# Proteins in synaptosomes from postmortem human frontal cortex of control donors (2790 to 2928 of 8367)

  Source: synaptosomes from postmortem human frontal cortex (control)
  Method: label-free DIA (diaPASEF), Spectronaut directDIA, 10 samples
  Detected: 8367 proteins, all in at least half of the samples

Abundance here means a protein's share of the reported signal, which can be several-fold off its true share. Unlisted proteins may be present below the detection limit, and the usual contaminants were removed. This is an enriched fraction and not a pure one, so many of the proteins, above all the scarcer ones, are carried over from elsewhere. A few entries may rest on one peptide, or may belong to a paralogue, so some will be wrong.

{"gene name": "RASAL2", "accession": "Q9UJF2", "protein": "Ras GTPase-activating protein nGAP", "share (ppm)": 30, "found in": "10/10", "annotated in": ""}
{"gene name": "NPDC1", "accession": "Q9NQX5", "protein": "Neural proliferation differentiation and control protein 1", "share (ppm)": 30, "found in": "10/10", "annotated in": "membrane"}
{"gene name": "SH2D5", "accession": "Q6ZV89", "protein": "SH2 domain-containing protein 5", "share (ppm)": 30, "found in": "10/10", "annotated in": "postsynaptic density"}
{"gene name": "SMAD3", "accession": "P84022", "protein": "Mothers against decapentaplegic homolog 3", "share (ppm)": 30, "found in": "10/10", "annotated in": "cytoplasm and nucleus"}
{"gene name": "PLCB3", "accession": "Q01970", "protein": "1-phosphatidylinositol 4,5-bisphosphate phosphodiesterase beta-3", "share (ppm)": 30, "found in": "10/10", "annotated in": "cytoplasm and membrane"}
{"gene name": "KIFBP", "accession": "Q96EK5", "protein": "KIF-binding protein", "share (ppm)": 30, "found in": "10/10", "annotated in": "cytoplasm and cytoskeleton"}
{"gene name": "PAM", "accession": "P19021", "protein": "Peptidyl-glycine alpha-amidating monooxygenase", "share (ppm)": 30, "found in": "10/10", "annotated in": "cytoplasmic vesicle and secretory vesicle membrane"}
{"gene name": "DLGAP4", "accession": "Q9Y2H0", "protein": "Disks large-associated protein 4", "share (ppm)": 30, "found in": "10/10", "annotated in": "membrane"}
{"gene name": "EIF6", "accession": "P56537", "protein": "Eukaryotic translation initiation factor 6", "share (ppm)": 30, "found in": "10/10", "annotated in": "cytoplasm and nucleus"}
{"gene name": "ARL1", "accession": "P40616", "protein": "ADP-ribosylation factor-like protein 1", "share (ppm)": 30, "found in": "10/10", "annotated in": "Golgi and membrane"}
{"gene name": "SGTB", "accession": "Q96EQ0", "protein": "Small glutamine-rich tetratricopeptide repeat-containing protein beta", "share (ppm)": 30, "found in": "10/10", "annotated in": ""}
{"gene name": "ASPSCR1", "accession": "Q9BZE9", "protein": "Tether containing UBX domain for GLUT4", "share (ppm)": 30, "found in": "10/10", "annotated in": "endomembrane system and endoplasmic reticulum"}
{"gene name": "NOVA2", "accession": "Q9UNW9", "protein": "RNA-binding protein Nova-2", "share (ppm)": 30, "found in": "10/10", "annotated in": "nucleus"}
{"gene name": "C11orf68", "accession": "Q9H3H3", "protein": "UPF0696 protein C11orf68", "share (ppm)": 30, "found in": "10/10", "annotated in": ""}
{"gene name": "EDIL3", "accession": "O43854", "protein": "EGF-like repeat and discoidin I-like domain-containing protein 3", "share (ppm)": 30, "found in": "10/10", "annotated in": "secreted"}
{"gene name": "BPGM", "accession": "P07738", "protein": "Bisphosphoglycerate mutase", "share (ppm)": 30, "found in": "10/10", "annotated in": ""}
{"gene name": "RALY", "accession": "Q9UKM9", "protein": "RNA-binding protein Raly", "share (ppm)": 30, "found in": "10/10", "annotated in": "nucleus"}
{"gene name": "CELF4", "accession": "Q9BZC1", "protein": "CUGBP Elav-like family member 4", "share (ppm)": 30, "found in": "10/10", "annotated in": "nucleus and cytoplasm"}
{"gene name": "DOCK3", "accession": "Q8IZD9", "protein": "Dedicator of cytokinesis protein 3", "share (ppm)": 30, "found in": "10/10", "annotated in": "cytoplasm"}
{"gene name": "MRPL47", "accession": "Q9HD33", "protein": "Large ribosomal subunit protein uL29m", "share (ppm)": 30, "found in": "10/10", "annotated in": "mitochondrion"}
{"gene name": "STAU2", "accession": "Q9NUL3", "protein": "Double-stranded RNA-binding protein Staufen homolog 2", "share (ppm)": 30, "found in": "10/10", "annotated in": "cytoplasm and nucleus"}
{"gene name": "DEK", "accession": "P35659", "protein": "Protein DEK", "share (ppm)": 30, "found in": "10/10", "annotated in": "nucleus"}
{"gene name": "MCAT", "accession": "Q8IVS2", "protein": "Malonyl-CoA-acyl carrier protein transacylase, mitochondrial", "share (ppm)": 30, "found in": "10/10", "annotated in": "mitochondrion"}
{"gene name": "RELA", "accession": "Q04206", "protein": "Transcription factor p65", "share (ppm)": 30, "found in": "10/10", "annotated in": "nucleus and cytoplasm"}
{"gene name": "PLGRKT", "accession": "Q9HBL7", "protein": "Plasminogen receptor (KT)", "share (ppm)": 30, "found in": "10/10", "annotated in": "cell membrane"}
{"gene name": "CYBB", "accession": "P04839", "protein": "NADPH oxidase 2", "share (ppm)": 30, "found in": "10/10", "annotated in": "cell membrane"}
{"gene name": "PTGR2", "accession": "Q8N8N7", "protein": "Prostaglandin reductase 2", "share (ppm)": 30, "found in": "10/10", "annotated in": "cytoplasm"}
{"gene name": "OSCP1", "accession": "Q8WVF1", "protein": "Protein OSCP1", "share (ppm)": 30, "found in": "10/10", "annotated in": "basal cell membrane"}
{"gene name": "BABAM2", "accession": "Q9NXR7", "protein": "BRISC and BRCA1-A complex member 2", "share (ppm)": 30, "found in": "10/10", "annotated in": "cytoplasm and nucleus"}
{"gene name": "MYEF2", "accession": "Q9P2K5", "protein": "Myelin expression factor 2", "share (ppm)": 30, "found in": "10/10", "annotated in": "nucleus"}
{"gene name": "ALOX5AP", "accession": "P20292", "protein": "Arachidonate 5-lipoxygenase-activating protein", "share (ppm)": 30, "found in": "10/10", "annotated in": "nucleus and endoplasmic reticulum"}
{"gene name": "NUDT14", "accession": "O95848", "protein": "Uridine diphosphate glucose pyrophosphatase NUDT14", "share (ppm)": 29, "found in": "10/10", "annotated in": "cytoplasm"}
{"gene name": "ARSB", "accession": "P15848", "protein": "Arylsulfatase B", "share (ppm)": 29, "found in": "10/10", "annotated in": "lysosome and cell surface"}
{"gene name": "TTC9B", "accession": "Q8N6N2", "protein": "Tetratricopeptide repeat protein 9B", "share (ppm)": 29, "found in": "10/10", "annotated in": ""}
{"gene name": "SLC16A2", "accession": "P36021", "protein": "Monocarboxylate transporter 8", "share (ppm)": 29, "found in": "10/10", "annotated in": "cell membrane and apical cell membrane"}
{"gene name": "SKIC3", "accession": "Q6PGP7", "protein": "Superkiller complex protein 3", "share (ppm)": 29, "found in": "10/10", "annotated in": "cytoplasm and nucleus"}
{"gene name": "PSMD8", "accession": "P48556", "protein": "26S proteasome non-ATPase regulatory subunit 8", "share (ppm)": 29, "found in": "10/10", "annotated in": ""}
{"gene name": "HPX", "accession": "P02790", "protein": "Hemopexin", "share (ppm)": 29, "found in": "10/10", "annotated in": "secreted"}
{"gene name": "CARS2", "accession": "Q9HA77", "protein": "Probable cysteine--tRNA ligase, mitochondrial", "share (ppm)": 29, "found in": "10/10", "annotated in": "mitochondrion"}
{"gene name": "GAA", "accession": "P10253", "protein": "Lysosomal alpha-glucosidase", "share (ppm)": 29, "found in": "10/10", "annotated in": "lysosome"}
{"gene name": "SPRYD4", "accession": "Q8WW59", "protein": "SPRY domain-containing protein 4", "share (ppm)": 29, "found in": "10/10", "annotated in": ""}
{"gene name": "PLCL1", "accession": "Q15111", "protein": "Inactive phospholipase C-like protein 1", "share (ppm)": 29, "found in": "10/10", "annotated in": "cytoplasm"}
{"gene name": "CSNK1G3", "accession": "Q9Y6M4", "protein": "Casein kinase I isoform gamma-3", "share (ppm)": 29, "found in": "10/10", "annotated in": "cytoplasm"}
{"gene name": "ITPA", "accession": "Q9BY32", "protein": "Inosine triphosphate pyrophosphatase", "share (ppm)": 29, "found in": "10/10", "annotated in": "cytoplasm"}
{"gene name": "CHMP7", "accession": "Q8WUX9", "protein": "Charged multivesicular body protein 7", "share (ppm)": 29, "found in": "10/10", "annotated in": "cytoplasm and nucleus"}
{"gene name": "MDFIC2", "accession": "A0A1B0GVS7", "protein": "MyoD family inhibitor domain-containing protein 2", "share (ppm)": 29, "found in": "8/10", "annotated in": ""}
{"gene name": "HHATL", "accession": "Q9HCP6", "protein": "Protein-cysteine N-palmitoyltransferase HHAT-like protein", "share (ppm)": 29, "found in": "10/10", "annotated in": "endoplasmic reticulum"}
{"gene name": "HNRNPAB", "accession": "Q99729", "protein": "Heterogeneous nuclear ribonucleoprotein A/B", "share (ppm)": 29, "found in": "10/10", "annotated in": "nucleus and cytoplasm"}
{"gene name": "DHCR24", "accession": "Q15392", "protein": "Delta(24)-sterol reductase", "share (ppm)": 29, "found in": "10/10", "annotated in": "endoplasmic reticulum and Golgi"}
{"gene name": "AARS2", "accession": "Q5JTZ9", "protein": "Alanine--tRNA ligase, mitochondrial", "share (ppm)": 29, "found in": "10/10", "annotated in": "mitochondrion"}
{"gene name": "ANP32A", "accession": "P39687", "protein": "Acidic leucine-rich nuclear phosphoprotein 32 family member A", "share (ppm)": 29, "found in": "10/10", "annotated in": "nucleus and cytoplasm"}
{"gene name": "RABIF", "accession": "P47224", "protein": "Guanine nucleotide exchange factor MSS4", "share (ppm)": 29, "found in": "10/10", "annotated in": ""}
{"gene name": "MRPL13", "accession": "Q9BYD1", "protein": "Large ribosomal subunit protein uL13m", "share (ppm)": 29, "found in": "10/10", "annotated in": "mitochondrion"}
{"gene name": "ERGIC1", "accession": "Q969X5", "protein": "Endoplasmic reticulum-Golgi intermediate compartment protein 1", "share (ppm)": 29, "found in": "10/10", "annotated in": "endoplasmic reticulum and Golgi"}
{"gene name": "TMEM233", "accession": "B4DJY2", "protein": "Transmembrane protein 233", "share (ppm)": 29, "found in": "10/10", "annotated in": "cell membrane"}
{"gene name": "MRPL27", "accession": "Q9P0M9", "protein": "Large ribosomal subunit protein bL27m", "share (ppm)": 29, "found in": "10/10", "annotated in": "mitochondrion"}
{"gene name": "APEX1", "accession": "P27695", "protein": "DNA repair nuclease/redox regulator APEX1", "share (ppm)": 29, "found in": "10/10", "annotated in": "nucleus and nucleolus"}
{"gene name": "PDPR", "accession": "Q8NCN5", "protein": "Pyruvate dehydrogenase phosphatase regulatory subunit, mitochondrial", "share (ppm)": 29, "found in": "10/10", "annotated in": "mitochondrion"}
{"gene name": "MRPL14", "accession": "Q6P1L8", "protein": "Large ribosomal subunit protein uL14m", "share (ppm)": 29, "found in": "10/10", "annotated in": "mitochondrion"}
{"gene name": "RELL2", "accession": "Q8NC24", "protein": "RELT-like protein 2", "share (ppm)": 29, "found in": "10/10", "annotated in": "cell membrane"}
{"gene name": "PISD", "accession": "Q9UG56", "protein": "Phosphatidylserine decarboxylase proenzyme, mitochondrial", "share (ppm)": 29, "found in": "10/10", "annotated in": "mitochondrion and cytoplasm"}
{"gene name": "SLC35F6", "accession": "Q8N357", "protein": "Solute carrier family 35 member F6", "share (ppm)": 29, "found in": "10/10", "annotated in": "mitochondrion and lysosome"}
{"gene name": "EPB42", "accession": "P16452", "protein": "Protein 4.2", "share (ppm)": 29, "found in": "10/10", "annotated in": "cell membrane and cytoplasm"}
{"gene name": "GCLM", "accession": "P48507", "protein": "Glutamate--cysteine ligase regulatory subunit", "share (ppm)": 29, "found in": "10/10", "annotated in": ""}
{"gene name": "PRKAA2", "accession": "P54646", "protein": "5'-AMP-activated protein kinase catalytic subunit alpha-2", "share (ppm)": 29, "found in": "10/10", "annotated in": "cytoplasm and nucleus"}
{"gene name": "CNPY3", "accession": "Q9BT09", "protein": "Protein canopy homolog 3", "share (ppm)": 29, "found in": "10/10", "annotated in": "endoplasmic reticulum"}
{"gene name": "MTMR9", "accession": "Q96QG7", "protein": "Myotubularin-related protein 9", "share (ppm)": 29, "found in": "10/10", "annotated in": "cytoplasm and cell projection"}
{"gene name": "KXD1", "accession": "Q9BQD3", "protein": "KxDL motif-containing protein 1", "share (ppm)": 29, "found in": "9/10", "annotated in": "lysosome"}
{"gene name": "B3GAT3", "accession": "O94766", "protein": "Galactosylgalactosylxylosylprotein 3-beta-glucuronosyltransferase 3", "share (ppm)": 29, "found in": "10/10", "annotated in": "Golgi"}
{"gene name": "RAPGEF4", "accession": "Q8WZA2", "protein": "Rap guanine nucleotide exchange factor 4", "share (ppm)": 29, "found in": "10/10", "annotated in": "cytoplasm and membrane"}
{"gene name": "ABRAXAS2", "accession": "Q15018", "protein": "BRISC complex subunit Abraxas 2", "share (ppm)": 29, "found in": "10/10", "annotated in": "cytoplasm and nucleus"}
{"gene name": "RCN1", "accession": "Q15293", "protein": "Reticulocalbin-1", "share (ppm)": 29, "found in": "10/10", "annotated in": "endoplasmic reticulum"}
{"gene name": "TRAPPC2L", "accession": "Q9UL33", "protein": "Trafficking protein particle complex subunit 2-like protein", "share (ppm)": 29, "found in": "10/10", "annotated in": "cytoplasm and perinuclear region"}
{"gene name": "RIC8A", "accession": "Q9NPQ8", "protein": "Chaperone Ric-8A", "share (ppm)": 29, "found in": "10/10", "annotated in": "cytoplasm and cell cortex"}
{"gene name": "JTB", "accession": "O76095", "protein": "Protein JTB", "share (ppm)": 29, "found in": "10/10", "annotated in": "membrane and mitochondrion"}
{"gene name": "OSBPL6", "accession": "Q9BZF3", "protein": "Oxysterol-binding protein-related protein 6", "share (ppm)": 29, "found in": "10/10", "annotated in": "cytoplasm and cytosol"}
{"gene name": "ENAH", "accession": "Q8N8S7", "protein": "Protein enabled homolog", "share (ppm)": 29, "found in": "10/10", "annotated in": "cytoplasm and cytoskeleton"}
{"gene name": "AGPAT3", "accession": "Q9NRZ7", "protein": "1-acyl-sn-glycerol-3-phosphate acyltransferase gamma", "share (ppm)": 29, "found in": "10/10", "annotated in": "endoplasmic reticulum and nucleus"}
{"gene name": "TM9SF3", "accession": "Q9HD45", "protein": "Transmembrane 9 superfamily member 3", "share (ppm)": 29, "found in": "10/10", "annotated in": "membrane"}
{"gene name": "MRPS27", "accession": "Q92552", "protein": "Small ribosomal subunit protein mS27", "share (ppm)": 29, "found in": "10/10", "annotated in": "cytoplasm and mitochondrion"}
{"gene name": "IQSEC3", "accession": "Q9UPP2", "protein": "IQ motif and SEC7 domain-containing protein 3", "share (ppm)": 29, "found in": "10/10", "annotated in": "cytoplasm and postsynaptic density"}
{"gene name": "SMIM18", "accession": "P0DKX4", "protein": "Small integral membrane protein 18", "share (ppm)": 29, "found in": "10/10", "annotated in": "membrane"}
{"gene name": "TIGAR", "accession": "Q9NQ88", "protein": "Fructose-2,6-bisphosphatase TIGAR", "share (ppm)": 29, "found in": "10/10", "annotated in": "cytoplasm and nucleus"}
{"gene name": "EXOC2", "accession": "Q96KP1", "protein": "Exocyst complex component 2", "share (ppm)": 29, "found in": "10/10", "annotated in": "midbody and midbody ring"}
{"gene name": "FRZB", "accession": "Q92765", "protein": "Secreted frizzled-related protein 3", "share (ppm)": 29, "found in": "10/10", "annotated in": "secreted"}
{"gene name": "GRM4", "accession": "Q14833", "protein": "Metabotropic glutamate receptor 4", "share (ppm)": 29, "found in": "10/10", "annotated in": "cell membrane"}
{"gene name": "GSDME", "accession": "O60443", "protein": "Gasdermin-E", "share (ppm)": 29, "found in": "10/10", "annotated in": "cell membrane and cytoplasm"}
{"gene name": "WNK2", "accession": "Q9Y3S1", "protein": "Serine/threonine-protein kinase WNK2", "share (ppm)": 29, "found in": "10/10", "annotated in": "cytoplasm and cell membrane"}
{"gene name": "TMEM178B", "accession": "H3BS89", "protein": "Transmembrane protein 178B", "share (ppm)": 29, "found in": "10/10", "annotated in": "membrane"}
{"gene name": "GPRC5B", "accession": "Q9NZH0", "protein": "G-protein coupled receptor family C group 5 member B", "share (ppm)": 29, "found in": "10/10", "annotated in": "cell membrane and cytoplasmic vesicle membrane"}
{"gene name": "F8A1", "accession": "P23610", "protein": "40-kDa huntingtin-associated protein", "share (ppm)": 29, "found in": "10/10", "annotated in": "cytoplasm and nucleus"}
{"gene name": "TOMM6", "accession": "Q96B49", "protein": "Mitochondrial import receptor subunit TOM6 homolog", "share (ppm)": 29, "found in": "10/10", "annotated in": "mitochondrion"}
{"gene name": "KCND3", "accession": "Q9UK17", "protein": "A-type voltage-gated potassium channel KCND3", "share (ppm)": 29, "found in": "10/10", "annotated in": "cell membrane and sarcolemma"}
{"gene name": "CPSF7", "accession": "Q8N684", "protein": "Cleavage and polyadenylation specificity factor subunit 7", "share (ppm)": 29, "found in": "10/10", "annotated in": "nucleus and cytoplasm"}
{"gene name": "YES1", "accession": "P07947", "protein": "Tyrosine-protein kinase Yes", "share (ppm)": 29, "found in": "10/10", "annotated in": "cell membrane and cytoplasm"}
{"gene name": "PRXL2B", "accession": "Q8TBF2", "protein": "Prostamide/prostaglandin F synthase", "share (ppm)": 29, "found in": "10/10", "annotated in": "cytoplasm and cytosol"}
{"gene name": "SNX30", "accession": "Q5VWJ9", "protein": "Sorting nexin-30", "share (ppm)": 29, "found in": "10/10", "annotated in": "early endosome membrane"}
{"gene name": "SDF2L1", "accession": "Q9HCN8", "protein": "Stromal cell-derived factor 2-like protein 1", "share (ppm)": 29, "found in": "10/10", "annotated in": "endoplasmic reticulum"}
{"gene name": "UGGT2", "accession": "Q9NYU1", "protein": "UDP-glucose:glycoprotein glucosyltransferase 2", "share (ppm)": 29, "found in": "10/10", "annotated in": "endoplasmic reticulum"}
{"gene name": "CPSF6", "accession": "Q16630", "protein": "Cleavage and polyadenylation specificity factor subunit 6", "share (ppm)": 29, "found in": "10/10", "annotated in": "nucleus and nucleoplasm"}
{"gene name": "PYM1", "accession": "Q9BRP8", "protein": "Partner of Y14 and mago", "share (ppm)": 28, "found in": "10/10", "annotated in": "cytoplasm and nucleus"}
{"gene name": "THNSL1", "accession": "Q8IYQ7", "protein": "Threonine synthase-like 1", "share (ppm)": 28, "found in": "10/10", "annotated in": ""}
{"gene name": "FCER1G", "accession": "P30273", "protein": "High affinity immunoglobulin epsilon receptor subunit gamma", "share (ppm)": 28, "found in": "10/10", "annotated in": "cell membrane"}
{"gene name": "ATG7", "accession": "O95352", "protein": "Ubiquitin-like modifier-activating enzyme ATG7", "share (ppm)": 28, "found in": "10/10", "annotated in": "cytoplasm and preautophagosomal structure"}
{"gene name": "EPHB6", "accession": "O15197", "protein": "Ephrin type-B receptor 6", "share (ppm)": 28, "found in": "10/10", "annotated in": "membrane and secreted"}
{"gene name": "SCRIB", "accession": "Q14160", "protein": "Protein scribble homolog", "share (ppm)": 28, "found in": "10/10", "annotated in": "cell membrane and cell junction"}
{"gene name": "TICAM2", "accession": "Q86XR7", "protein": "TIR domain-containing adapter molecule 2", "share (ppm)": 28, "found in": "10/10", "annotated in": "cytoplasm and Golgi"}
{"gene name": "PPP1R9A", "accession": "Q9ULJ8", "protein": "Neurabin-1", "share (ppm)": 28, "found in": "10/10", "annotated in": "cytoplasm and cytoskeleton"}
{"gene name": "SNU13", "accession": "P55769", "protein": "NHP2-like protein 1", "share (ppm)": 28, "found in": "10/10", "annotated in": "nucleus and nucleolus"}
{"gene name": "PCK2", "accession": "Q16822", "protein": "Phosphoenolpyruvate carboxykinase [GTP], mitochondrial", "share (ppm)": 28, "found in": "10/10", "annotated in": "mitochondrion"}
{"gene name": "SMC2", "accession": "O95347", "protein": "Structural maintenance of chromosomes protein 2", "share (ppm)": 28, "found in": "10/10", "annotated in": "nucleus and cytoplasm"}
{"gene name": "SIPA1", "accession": "Q96FS4", "protein": "Signal-induced proliferation-associated protein 1", "share (ppm)": 28, "found in": "10/10", "annotated in": "nucleus and cytoplasm"}
{"gene name": "DHCR7", "accession": "Q9UBM7", "protein": "7-dehydrocholesterol reductase", "share (ppm)": 28, "found in": "10/10", "annotated in": "endoplasmic reticulum"}
{"gene name": "SIGLEC16", "accession": "A6NMB1", "protein": "Sialic acid-binding Ig-like lectin 16", "share (ppm)": 28, "found in": "10/10", "annotated in": "membrane"}
{"gene name": "ASPA", "accession": "P45381", "protein": "Aspartoacylase", "share (ppm)": 28, "found in": "10/10", "annotated in": "cytoplasm and nucleus"}
{"gene name": "CAMSAP1", "accession": "Q5T5Y3", "protein": "Calmodulin-regulated spectrin-associated protein 1", "share (ppm)": 28, "found in": "10/10", "annotated in": "cytoplasm and cytoskeleton"}
{"gene name": "NARS2", "accession": "Q96I59", "protein": "Asparaginyl-tRNA synthetase", "share (ppm)": 28, "found in": "10/10", "annotated in": "mitochondrion"}
{"gene name": "STRADA", "accession": "Q7RTN6", "protein": "STE20-related kinase adapter protein alpha", "share (ppm)": 28, "found in": "10/10", "annotated in": "nucleus and cytoplasm"}
{"gene name": "CFH", "accession": "P08603", "protein": "Complement factor H", "share (ppm)": 28, "found in": "10/10", "annotated in": "secreted"}
{"gene name": "SPATA20", "accession": "Q8TB22", "protein": "Spermatogenesis-associated protein 20", "share (ppm)": 28, "found in": "10/10", "annotated in": "secreted"}
{"gene name": "FHL2", "accession": "Q14192", "protein": "Four and a half LIM domains protein 2", "share (ppm)": 28, "found in": "10/10", "annotated in": "cytoplasm and nucleus"}
{"gene name": "VPS13A", "accession": "Q96RL7", "protein": "Intermembrane lipid transfer protein VPS13A", "share (ppm)": 28, "found in": "10/10", "annotated in": "mitochondrion and endoplasmic reticulum"}
{"gene name": "DNAJC16", "accession": "Q9Y2G8", "protein": "DnaJ homolog subfamily C member 16", "share (ppm)": 28, "found in": "10/10", "annotated in": "endoplasmic reticulum"}
{"gene name": "M6PR", "accession": "P20645", "protein": "Cation-dependent mannose-6-phosphate receptor", "share (ppm)": 28, "found in": "10/10", "annotated in": "lysosome"}
{"gene name": "UBE2D2", "accession": "P62837", "protein": "Ubiquitin-conjugating enzyme E2 D2", "share (ppm)": 28, "found in": "10/10", "annotated in": ""}
{"gene name": "NKIRAS1", "accession": "Q9NYS0", "protein": "NF-kappa-B inhibitor-interacting Ras-like protein 1", "share (ppm)": 28, "found in": "10/10", "annotated in": "cytoplasm"}
{"gene name": "EML5", "accession": "Q05BV3", "protein": "Echinoderm microtubule-associated protein-like 5", "share (ppm)": 28, "found in": "10/10", "annotated in": "cytoplasm and cytoskeleton"}
{"gene name": "CACNG3", "accession": "O60359", "protein": "Voltage-dependent calcium channel gamma-3 subunit", "share (ppm)": 28, "found in": "10/10", "annotated in": "membrane"}
{"gene name": "CCDC93", "accession": "Q567U6", "protein": "Coiled-coil domain-containing protein 93", "share (ppm)": 28, "found in": "10/10", "annotated in": "early endosome"}
{"gene name": "HTT", "accession": "P42858", "protein": "Huntingtin", "share (ppm)": 28, "found in": "10/10", "annotated in": "cytoplasm and nucleus"}
{"gene name": "CEP70", "accession": "Q8NHQ1", "protein": "Centrosomal protein of 70 kDa", "share (ppm)": 28, "found in": "10/10", "annotated in": "cytoplasm and cytoskeleton"}
{"gene name": "ATP11B", "accession": "Q9Y2G3", "protein": "Phospholipid-transporting ATPase IF", "share (ppm)": 28, "found in": "10/10", "annotated in": "recycling endosome membrane and early endosome"}
{"gene name": "METAP1", "accession": "P53582", "protein": "Methionine aminopeptidase 1", "share (ppm)": 28, "found in": "10/10", "annotated in": "cytoplasm"}
{"gene name": "SURF1", "accession": "Q15526", "protein": "Surfeit locus protein 1", "share (ppm)": 28, "found in": "10/10", "annotated in": "mitochondrion"}
{"gene name": "PTPRA", "accession": "P18433", "protein": "Receptor-type tyrosine-protein phosphatase alpha", "share (ppm)": 28, "found in": "10/10", "annotated in": "cell membrane and cell junction"}
{"gene name": "TAPT1", "accession": "Q6NXT6", "protein": "Transmembrane anterior posterior transformation protein 1 homolog", "share (ppm)": 28, "found in": "10/10", "annotated in": "cytoplasm and cytoskeleton"}
{"gene name": "EPM2AIP1", "accession": "Q7L775", "protein": "EPM2A-interacting protein 1", "share (ppm)": 28, "found in": "10/10", "annotated in": "endoplasmic reticulum"}
{"gene name": "SEMA4D", "accession": "Q92854", "protein": "Semaphorin-4D", "share (ppm)": 28, "found in": "10/10", "annotated in": "cell membrane"}
{"gene name": "SCD5", "accession": "Q86SK9", "protein": "Stearoyl-CoA desaturase 5", "share (ppm)": 28, "found in": "10/10", "annotated in": "endoplasmic reticulum"}